Title: PA5075, Putative glutamine transport system permease protein GlnP, Pseudomonas aeruginosa

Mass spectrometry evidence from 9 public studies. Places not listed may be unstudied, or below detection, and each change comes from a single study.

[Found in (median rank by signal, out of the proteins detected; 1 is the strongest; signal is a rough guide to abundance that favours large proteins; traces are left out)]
• cultured cells (Pseudomonas aeruginosa with Pseudomonas phage WCHPA-P1)	no. 880 of 3400 (1 study)
• cultured cells	no. 1800 of 3300 (7 studies, 1200 to 2500)
• cultured cells (Pseudomonas aeruginosa with Pseudomonas phage phiKZ)	no. 1700 of 3000 (2 studies, 1500 to 1900)
• intracellular in epithelial cells (Pseudomonas aeruginosa with Homo sapiens)	no. 2700 of 4200 (1 study)

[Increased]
• Pseudomonas aeruginosa clinical isolate LESB58 grown in cation-adjusted Mueller-Hinton broth | carbenicillin (4 h) vs untreated 4 h control | 1.8× (n=4)

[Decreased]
• Pseudomonas aeruginosa clinical isolate LESB58 grown in cation-adjusted Mueller-Hinton broth | hydrogen peroxide (2 h) vs untreated 2 h control | 1.8× (n=4)